**Keratin, type II cytoskeletal 7 (JEQ12_014366) in Ovis aries**

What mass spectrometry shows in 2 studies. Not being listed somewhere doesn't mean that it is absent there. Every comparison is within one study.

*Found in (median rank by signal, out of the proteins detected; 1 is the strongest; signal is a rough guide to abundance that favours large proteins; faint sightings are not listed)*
liver	#1300 of 4800 (1 study)

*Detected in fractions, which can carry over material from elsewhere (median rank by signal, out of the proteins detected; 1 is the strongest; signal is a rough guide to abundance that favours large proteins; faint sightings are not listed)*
amniotic epithelial cells, microvesicle-depleted culture medium	#35 of 2100 (1 study)
amniotic epithelial cells, culture medium	#52 of 2400 (1 study)